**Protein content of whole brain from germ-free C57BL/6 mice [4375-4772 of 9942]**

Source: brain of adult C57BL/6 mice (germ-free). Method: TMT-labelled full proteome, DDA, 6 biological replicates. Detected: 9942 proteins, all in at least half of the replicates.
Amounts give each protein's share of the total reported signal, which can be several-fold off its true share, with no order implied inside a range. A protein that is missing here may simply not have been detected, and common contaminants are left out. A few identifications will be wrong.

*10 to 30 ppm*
Multidrug resistance-associated protein 1 (Abcc1)
Lysophosphatidic acid phosphatase type 6 (Acp6)
Adenylate cyclase type 6 (Adcy6)
Alcohol dehydrogenase 1 (Adh1)
AFG1-like ATPase (Afg1l)
A-kinase anchor protein 8 (Akap8)
A-kinase anchor protein 8-like (Akap8l)
Fructose-bisphosphate aldolase (Aldoart2)
N-acetylglucosamine-6-phosphate deacetylase (Amdhd2)
E3 ubiquitin-protein ligase AMFR (Amfr)
Aminomethyltransferase, mitochondrial (Amt)
Anaphase-promoting complex subunit 2 (Anapc2)
Anaphase-promoting complex subunit 7 (Anapc7)
Ankyrin repeat domain-containing protein 13A (Ankrd13a)
Anoctamin-8 (Ano8)
Apolipoprotein A-II (Apoa2)
Rho GTPase-activating protein 20 (Arhgap20)
Rho GTPase-activating protein 6 (Arhgap6)
Rho GDP-dissociation inhibitor 2 (Arhgdib)
ADP-ribosylation factor-like protein 5A (Arl5a)
Armadillo repeat-containing, X-linked 4 (Armcx4)
Aspartate beta-hydroxylase domain-containing protein 2 (Asphd2)
Cyclic AMP-dependent transcription factor ATF-2 (Atf2)
Renin receptor (Atp6ap2)
Beta-2-microglobulin (B2m)
BRISC and BRCA1-A complex member 2 (Babam2)
BBSome complex member BBS7 (Bbs7)
2-oxoisovalerate dehydrogenase subunit beta, mitochondrial (Bckdhb)
B-cell lymphoma/leukemia 11B (Bcl11b)
Bcl-2-like protein 1 (Bcl2l1)
Biogenesis of lysosome-related organelles complex 1 subunit 1 (Bloc1s1)
bMERB domain-containing protein 1 (Bmerb1)
BolA-like protein 1 (Bola1)
BMP/retinoic acid-inducible neural-specific protein 2 (Brinp2)
B-TFIID TATA-box-binding protein-associated factor 1 (Btaf1)
Complement C1q subcomponent subunit B (C1qb)
C2 calcium-dependent domain-containing protein 4C (C2cd4c)
Guanine nucleotide exchange factor C9orf72 homolog (C9orf72)
Cullin-associated NEDD8-dissociated protein 2 (Cand2)
Calpain-7 (Capn7)
Probable cysteine--tRNA ligase, mitochondrial (Cars2)
Cytosolic arginine sensor for mTORC1 subunit 2 (Castor2)
Coiled-coil domain-containing protein 12 (Ccdc12)
Hematopoietic progenitor cell antigen CD34 (Cd34)
Cell division cycle protein 16 homolog (Cdc16)
Pre-mRNA-processing factor 17 (Cdc40)
Cadherin-6 (Cdh6)
Cyclin-dependent kinase 12 (Cdk12)
Cyclin-dependent kinase 5 activator 1 (Cdk5r1)
Ceramide synthase 6 (Cers6)
Choline O-acetyltransferase (Chat)
Probable cytosolic iron-sulfur protein assembly protein CIAO1 (Ciao1)
Methylosome subunit pICln (Clns1a)
CCR4-NOT transcription complex subunit 11 (Cnot11)
Protein canopy homolog 3 (Cnpy3)
Consortin (Cnst)
Contactin-6 (Cntn6)
Conserved oligomeric Golgi complex subunit 1 (Cog1)
Conserved oligomeric Golgi complex subunit 2 (Cog2)
Collagen alpha-1(VI) chain (Col6a1)
COMM domain-containing protein 4 (Commd4)
COMM domain-containing protein 9 (Commd9)
Catechol O-methyltransferase domain-containing protein 1 (Comtd1)
Coatomer subunit zeta-1 (Copz1)
Ubiquinone biosynthesis O-methyltransferase, mitochondrial (Coq3)
Atypical kinase COQ8A, mitochondrial (Coq8a)
Protein cereblon (Crbn)
Protein disulfide isomerase Creld2 (Creld2)
Cartilage acidic protein 1 (Crtac1)
CREB-regulated transcription coactivator 3 (Crtc3)
CUB and sushi domain-containing protein 1 (Csmd1)
Cleavage stimulation factor subunit 1 (Cstf1)
Cleavage stimulation factor subunit 2 tau variant (Cstf2t)
Spliceosome-associated protein CWC27 homolog (Cwc27)
Fractalkine (Cx3cl1)
Uncharacterized protein C6orf47 homolog (D17h6s53e)
UPF0462 protein C4orf33 homolog (D3Ertd751e)
Disabled homolog 1 (Dab1)
Dapper homolog 3 (Dact3)
mRNA-decapping enzyme 1A (Dcp1a)
L-xylulose reductase (Dcxr)
RNA helicase (Ddx19b)
DNA fragmentation factor subunit alpha (Dffa)
D-glutamate cyclase, mitochondrial (Dglucy)
RNA helicase (Dhx38)
Exosome complex exonuclease RRP44 (Dis3)
Disks large homolog 5 (Dlg5)
DnaJ homolog subfamily B member 12 (Dnajb12)
DnaJ homolog subfamily C member 9 (Dnajc9)
Delta and Notch-like epidermal growth factor-related receptor (Dner)
Double C2-like domain-containing protein alpha (Doc2a)
tRNA-dihydrouridine(47) synthase [NAD(P)(+)]-like (Dus3l)
Dual specificity protein phosphatase 15 (Dusp15)
Deoxyuridine 5'-triphosphate nucleotidohydrolase (Dut)
Endothelin-converting enzyme 1 (Ece1)
Etoposide-induced protein 2.4 (Ei24)
Translation initiation factor eIF2B subunit beta (Eif2b2)
Eukaryotic translation initiation factor 4E (Eif4e)
Eukaryotic translation initiation factor 4E transporter (Eif4enif1)
Zinc phosphodiesterase ELAC protein 2 (Elac2)
ELMO domain-containing protein 2 (Elmod2)
Autotaxin (Enpp2)
DNA repair endonuclease XPF (Ercc4)
Endoplasmic reticulum-Golgi intermediate compartment protein 3 (Ergic3)
Endoplasmic reticulum lectin 1 (Erlec1)
Exosome complex component 10 (Exosc10)
Coagulation factor XIII A chain (F13a1)
Acyl-CoA (8-3)-desaturase (Fads1)
Fas apoptotic inhibitory molecule 1 (Faim)
Soluble lamin-associated protein of 75 kDa (Fam169a)
Protein FAM3C (Fam3c)
Protein FAM50A (Fam50a)
RNA 2'-O-methyltransferase FBLL1 (Fbll1)
Polyphosphoinositide phosphatase (Fig4)
Flavin-containing monooxygenase 1 (Fmo1)
Fructosamine-3-kinase (Fn3k)
Focadhesin (Focad)
FAD-dependent oxidoreductase domain-containing protein 1 (Foxred1)
FERM domain-containing protein 5 (Frmd5)
FERM domain-containing protein 8 (Frmd8)
GRB2-associated-binding protein 1 (Gab1)
Polypeptide N-acetylgalactosaminyltransferase 16 (Galnt16)
Polypeptide N-acetylgalactosaminyltransferase 2 (Galnt2)
Neutral alpha-glucosidase C (Ganc)
GRB2-associated and regulator of MAPK protein (Garem1)
Transcriptional repressor p66 alpha (Gatad2a)
Lysosomal acid glucosylceramidase (Gba1)
GRIP and coiled-coil domain-containing protein 1 (Gcc1)
GDNF family receptor alpha-1 (Gfra1)
Glutathione hydrolase 1 proenzyme (Ggt1)
Glucocorticoid-induced transcript 1 protein (Glcci1)
Guanine nucleotide-binding protein G(I)/G(S)/G(O) subunit gamma-5 (Gng5)
Guanine nucleotide-binding protein-like 3-like protein (Gnl3l)
Golgin subfamily A member 7 (Golga7)
Phosphatidylinositol-glycan-specific phospholipase D (Gpld1)
GRAM domain-containing protein 4 (Gramd4)
Glutamate receptor ionotropic, kainate 2 (Grik2)
Very-long-chain (3R)-3-hydroxyacyl-CoA dehydratase 2 (Hacd2)
Hemoglobin subunit epsilon-Y2 (Hbb-y)
Holocytochrome c-type synthase (Hccs)
Tyrosine-protein kinase HCK (Hck)
Hematopoietic lineage cell-specific protein (Hcls1)
Potassium/sodium hyperpolarization-activated cyclic nucleotide-gated channel 3 (Hcn3)
High mobility group protein 20A (Hmg20a)
Iron-sulfur cluster assembly factor IBA57, mitochondrial (Iba57)
Intraflagellar transport protein 172 homolog (Ift172)
Interleukin-1 receptor accessory protein-like 1 (Il1rapl1)
Interleukin-6 receptor subunit beta (Il6st)
Type II inositol 3,4-bisphosphate 4-phosphatase (Inpp4b)
Phosphatidylinositol 3,4,5-trisphosphate 5-phosphatase 1 (Inpp5d)
Phosphatidylinositol 3,4,5-trisphosphate 5-phosphatase 2 (Inppl1)
Integrator complex subunit 6 (Ints6)
Iron-responsive element-binding protein 2 (Ireb2)
Isochorismatase domain-containing protein 1 (Isoc1)
Integrin beta-2 (Itgb2)
Inter-alpha-trypsin inhibitor heavy chain H2 (Itih2)
Inositol 1,4,5-trisphosphate-gated calcium channel ITPR2 (Itpr2)
Voltage-gated potassium channel subunit beta-3 (Kcnab3)
Voltage-gated potassium channel KCNC3 (Kcnc3)
Calsenilin (Kcnip3)
G protein-activated inward rectifier potassium channel 1 (Kcnj3)
Small conductance calcium-activated potassium channel protein 2 (Kcnn2)
Potassium voltage-gated channel subfamily KQT member 3 (Kcnq3)
BTB/POZ domain-containing adapter for CUL3-mediated RhoA degradation protein 3 (Kctd10)
Lysine-specific demethylase 3B (Kdm3b)
3-ketodihydrosphingosine reductase (Kdsr)
Dyslexia-associated protein KIAA0319-like protein (Kiaa0319l)
Uncharacterized protein KIAA1671 (Kiaa1671)
Kelch domain-containing protein 9 (Klhdc9)
KICSTOR complex protein kaptin (Kptn)
Lysosome-associated membrane glycoprotein 2 (Lamp2)
Ragulator complex protein LAMTOR5 (Lamtor5)
Probable D-lactate dehydrogenase, mitochondrial (Ldhd)
Leucine-rich repeat LGI family member 4 (Lgi4)
Phospholysine phosphohistidine inorganic pyrophosphate phosphatase (Lhpp)
LIM domain-containing protein 2 (Limd2)
Vesicular integral-membrane protein VIP36 (Lman2)
VIP36-like protein (Lman2l)
LIM and cysteine-rich domains protein 1 (Lmcd1)
Phosphatidate phosphatase LPIN2 (Lpin2)
Lipoma-preferred partner homolog (Lpp)
Leucine-rich repeat and fibronectin type III domain-containing protein 1 (Lrfn1)
Leucine-rich repeat and fibronectin type-III domain-containing protein 5 (Lrfn5)
Leucine-rich repeat-containing protein 49 (Lrrc49)
Leucine-rich repeat flightless-interacting protein 2 (Lrrfip2)
Cell growth-regulating nucleolar protein (Lyar)
LYR motif-containing protein 9 (Lyrm9)
m-AAA protease-interacting protein 1, mitochondrial (Maip1)
Mitogen-activated protein kinase kinase kinase kinase 2 (Map4k2)
Mitogen-activated protein kinase 8 (Mapk8)
C-Jun-amino-terminal kinase-interacting protein 1 (Mapk8ip1)
Mitochondrial antiviral-signaling protein (Mavs)
Myc-associated zinc finger protein (Maz)
Nucleotidyltransferase MB21D2 (Mb21d2)
Methyl-CpG-binding domain protein 3 (Mbd3)
Membrane-bound glycerophospholipid O-acyltransferase 2 (Mboat2)
Nuclear protein MDM1 (Mdm1)
Microfibrillar-associated protein 1A (Mfap1a)
Protein MIX23 (Mix23)
Membrane protein MLC1 (Mlc1)
Neprilysin (Mme)
Myelin protein P0 (Mpz)
Large ribosomal subunit protein mL41 (Mrpl41)
Small ribosomal subunit protein uS11m (Mrps11)
Small ribosomal subunit protein uS5m (Mrps5)
RNA-binding protein Musashi homolog 2 (Msi2)
5-taurinomethyluridine-[tRNA] synthase subunit MTO1, mitochondrial (Mto1)
Unconventional myosin-Ie (Myo1e)
Myoferlin (Myof)
NGFI-A-binding protein 2 (Nab2)
N-acetyl-D-glucosamine kinase (Nagk)
Nuclear cap-binding protein subunit 2 (Ncbp2)
Nck-associated protein 1-like (Nckap1l)
Protein arginine methyltransferase NDUFAF7, mitochondrial (Ndufaf7)
Nucleolar protein 3 (Nol3)
N-acetylneuraminate lyase (Npl)
Glucocorticoid receptor (Nr3c1)
NAD-capped RNA hydrolase NUDT12 (Nudt12)
Nucleoporin p58/p45 (Nup58)
Nuclear pore glycoprotein p62 (Nup62)
Nuclear valosin-containing protein-like (Nvl)
Protein orai-2 (Orai2)
Oxysterol-binding protein (Osbpl7)
Paladin (Pald1)
Probable proline--tRNA ligase, mitochondrial (Pars2)
Protein PBDC1 (Pbdc1)
Poly(rC)-binding protein 4 (Pcbp4)
Protocadherin alpha C2 (Pcdhac2)
Neuroendocrine convertase 2 (Pcsk2)
Choline-phosphate cytidylyltransferase B (Pcyt1b)
Dual specificity calcium/calmodulin-dependent 3',5'-cyclic nucleotide phosphodiesterase 1C (Pde1c)
Myomegalin (Pde4dip)
PDZ domain-containing 2 (Pdzd2)
Platelet endothelial cell adhesion molecule (Pecam1)
Peflin (Pef1)
Protein pelota homolog (Pelo)
Proline-, glutamic acid- and leucine-rich protein 1 (Pelp1)
Proenkephalin-A (Penk)
Peroxisomal targeting signal 1 receptor (Pex5)
CDP-diacylglycerol--glycerol-3-phosphate 3-phosphatidyltransferase, mitochondrial (Pgs1)
PHD finger protein 14 (Phf14)
Phosphorylase b kinase regulatory subunit alpha, liver isoform (Phka2)
PILR alpha-associated neural protein (Pianp)
GPI-anchor transamidase component PIGS (Pigs)
Phosphatidylinositol 3-kinase regulatory subunit beta (Pik3r2)
Phosphatidylserine decarboxylase proenzyme, mitochondrial (Pisd)
E3 ubiquitin-protein ligase Praja-1 (Pja1)
cAMP-dependent protein kinase inhibitor alpha (Pkia)
Phospholipase D2 (Pld2)
5'-3' exonuclease PLD3 (Pld3)
Pleckstrin homology domain-containing family A member 7 (Plekha7)
Pleckstrin homology domain-containing family O member 2 (Plekho2)
Plexin-A3 (Plxna3)
N-fatty-acyl-amino acid synthase/hydrolase PM20D1 (Pm20d1)
Calcium/calmodulin-dependent protein kinase type 1B (Pnck)
Arginine/serine-rich protein PNISR (Pnisr)
Probable thioesterase PNKD (Pnkd)
Phosphopantothenate--cysteine ligase (Ppcs)
Peptidyl-prolyl cis-trans isomerase H (Ppih)
Serine/threonine-protein phosphatase 1 regulatory subunit 10 (Ppp1r10)
Serine/threonine-protein phosphatase 2B catalytic subunit gamma isoform (Ppp3cc)
Serine/threonine-protein phosphatase 4 regulatory subunit 3A (Ppp4r3a)
Serine/threonine-protein phosphatase 4 regulatory subunit 4 (Ppp4r4)
Palmitoyl-protein thioesterase 1 (Ppt1)
5'-AMP-activated protein kinase subunit gamma-1 (Prkag1)
cGMP-dependent protein kinase 2 (Prkg2)
Prolactin (Prl)
Protein arginine N-methyltransferase 7 (Prmt7)
Proteasome inhibitor PI31 subunit (Psmf1)
Pumilio homolog 2 (Pum2)
Uncharacterized protein KIAA0930 homolog (Q3UE31)
Mitochondrial protein C2orf69 homolog (Q9D9H8)
Ras-related protein Rab-27A (Rab27a)
Ras-related protein Rab-9B (Rab9b)
Ankycorbin (Rai14)
Ras-related protein Rap-1A (Rap1a)
RasGEF domain family, member 1A (Rasgef1a)
Ras association domain-containing protein 8 (Rassf8)
Retinoblastoma-binding protein 5 (Rbbp5)
Histone-binding protein RBBP7 (Rbbp7)
RNA-binding protein 12B-B (Rbm12b2)
RNA-binding protein 27 (Rbm27)
RNA-binding protein 5 (Rbm5)
Retinol-binding protein 1 (Rbp1)
Riboflavin kinase (Rfk)
Ribosomal oxygenase 1 (Riox1)
GTP-binding protein Rit2 (Rit2)
Regulator of MON1-CCZ1 complex (Rmc1)
Ring finger protein 113A2 (Rnf113a2)
E3 ubiquitin-protein ligase RNF213 (Rnf213)
X-linked retinitis pigmentosa GTPase regulator (Rpgr)
Large ribosomal subunit protein eL22 (Rpl22)
Ribosomal protein S6 kinase alpha-4 (Rps6ka4)
RUS family member 1 (Rusf1)
Protein S100-A6 (S100a6)
Sterile alpha motif domain-containing protein 14 (Samd14)
Histone deacetylase complex subunit SAP130 (Sap130)
Thialysine N-epsilon-acetyltransferase (Sat2)
Protein strawberry notch homolog 1 (Sbno1)
Splicing factor, arginine/serine-rich 19 (Scaf1)
Stearoyl-CoA desaturase 2 (Scd2)
Syndecan-3 (Sdc3)
Syndecan-4 (Sdc4)
Alpha-1-antitrypsin 1-2 (Serpina1b)
Neuroserpin (Serpini1)
Sphingosine-1-phosphate phosphatase 1 (Sgpp1)
Small G protein signaling modulator 2 (Sgsm2)
Sharpin (Sharpin)
Solute carrier family 15 member 2 (Slc15a2)
Solute carrier family 25 member 33 (Slc25a33)
Solute carrier family 25 member 36 (Slc25a36)
Acetyl-coenzyme A transporter 1 (Slc33a1)
Sodium-dependent serotonin transporter (Slc6a4)
Sodium- and chloride-dependent glycine transporter 2 (Slc6a5)
Cystine/glutamate transporter (Slc7a11)
Solute carrier organic anion transporter family member 1C1 (Slco1c1)
Telomerase-binding protein EST1A (Smg6)
Sphingomyelin phosphodiesterase 2 (Smpd2)
Sphingomyelin phosphodiesterase 4 (Smpd4)
Small nuclear ribonucleoprotein Sm D1 (Snrpd1)
Sorting nexin-15 (Snx15)
Sorting nexin-18 (Snx18)
Sorting nexin-19 (Snx19)
Sorting nexin-25 (Snx25)
Sorting nexin-7 (Snx7)
Sorting nexin-9 (Snx9)
Sperm-associated antigen 7 (Spag7)
Testican-2 (Spock2)
Sequestosome-1 (Sqstm1)
Serine/arginine repetitive matrix protein 1 (Srrm1)
Syntaxin-4 (Stx4)
Syntaxin-5 (Stx5)
Syntaxin-6 (Stx6)
Synaptophysin-like protein 1 (Sypl1)
Synaptotagmin-13 (Syt13)
Synaptotagmin-5 (Syt5)
E3 ubiquitin-protein ligase synoviolin (Syvn1)
KICSTOR complex protein SZT2 (Szt2)
TGF-beta-activated kinase 1 and MAP3K7-binding protein 1 (Tab1)
TAF15 RNA polymerase II, TATA box binding protein (TBP)-associated factor (Taf15)
Protein TASOR (Tasor)
TBC1 domain family member 22A (Tbc1d22a)
Transducin beta-like protein 2 (Tbl2)
Telomeric repeat-binding factor 2-interacting protein 1 (Terf2ip)
Testis-expressed protein 10 (Tex10)
Threonine synthase-like 2 (Thnsl2)
THO complex subunit 5 homolog (Thoc5)
Thiamine-triphosphatase (Thtpa)
Transmembrane protein 33 (Tmem33)
Transmembrane protein 94 (Tmem94)
Thioredoxin-related transmembrane protein 1 (Tmx1)
Poly [ADP-ribose] polymerase tankyrase-1 (Tnks)
Tumor protein D53 (Tpd52l1)
Thiopurine S-methyltransferase (Tpmt)
Trafficking protein particle complex subunit 1 (Trappc1)
Thyrotropin-releasing hormone-degrading ectoenzyme (Trhde)
Activating signal cointegrator 1 (Trip4)
tRNA methyltransferase 10 homolog C (Trmt10c)
tRNA (guanine(27)-N(2))-dimethyltransferase (Trmt1l)
tRNA (adenine(58)-N(1))-methyltransferase non-catalytic subunit TRM6 (Trmt6)
Tetratricopeptide repeat protein 38 (Ttc38)
Tetratricopeptide repeat protein 5 (Ttc5)
Tubulin--tyrosine ligase (Ttl)
Thioredoxin domain-containing protein 12 (Txndc12)
Thioredoxin domain-containing protein 9 (Txndc9)
Ubiquitin-associated protein 2 (Ubap2)
Ubiquitin-associated and SH3 domain-containing protein B (Ubash3b)
Ubiquitin-conjugating enzyme E2 G1 (Ube2g1)
Upstream-binding protein 1 (Ubp1)
Ubiquitin carboxyl-terminal hydrolase isozyme L5 (Uchl5)
Uridine-cytidine kinase 1 (Uck1)
Ufm1-specific protease 2 (Ufsp2)
Netrin receptor UNC5A (Unc5a)
RING finger protein unkempt homolog (Unk)
Uroporphyrinogen decarboxylase (Urod)
Ubiquitin carboxyl-terminal hydrolase 22 (Usp22)
Ubiquitin-specific peptidase 35 (Usp35)
Vasodilator-stimulated phosphoprotein (Vasp)
Vacuolar protein sorting-associated protein 37B (Vps37b)
Vacuolar protein sorting-associated protein 37C (Vps37c)
WD repeat-containing protein 19 (Wdr19)
WD repeat-containing protein 54 (Wdr54)
WD and tetratricopeptide repeats protein 1 (Wdtc1)
WW domain-containing oxidoreductase (Wwox)
NEDD4-like E3 ubiquitin-protein ligase WWP2 (Wwp2)
Xanthine dehydrogenase/oxidase (Xdh)
XK-related protein 6 (Xkr6)
Tyrosine-protein kinase Yes (Yes1)
YjeF N-terminal domain-containing protein 3 (Yjefn3)
YTH domain-containing protein 1 (Ythdc1)
YTH domain-containing family protein 2 (Ythdf2)
Zinc finger CCCH domain-containing protein 11A (Zc3h11a)
AN1-type zinc finger protein 2B (Zfand2b)
Zinc finger protein 22 (Znf22)
Zinc finger protein 385B (Znf385b)
Zinc finger and SCAN domain-containing protein 26 (Zscan26)
Zinc finger SWIM domain-containing protein 8 (Zswim8)
Centromere/kinetochore protein zw10 homolog (Zw10)